Xenopus laevis plec.S (Plectin isoform X1) [A0A8J1L4U2]

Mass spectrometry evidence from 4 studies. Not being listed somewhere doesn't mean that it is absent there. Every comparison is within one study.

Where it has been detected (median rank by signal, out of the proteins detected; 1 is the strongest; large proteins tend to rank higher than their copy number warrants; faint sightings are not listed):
• oocytes  no. 3300 of 5100 (1 study)

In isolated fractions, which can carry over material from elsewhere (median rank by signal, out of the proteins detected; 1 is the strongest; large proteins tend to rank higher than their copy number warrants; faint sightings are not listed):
• egg extract, chromatin  no. 5 of 460 (1 study)
• egg extract, sucrose gradient fraction  no. 120 of 2000 (1 study)

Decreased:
• dexamethasone (48 h) vs not induced — Xenopus laevis A6-MCI kidney epithelial cells (inducible Multicilin) — 1.5× (n=3)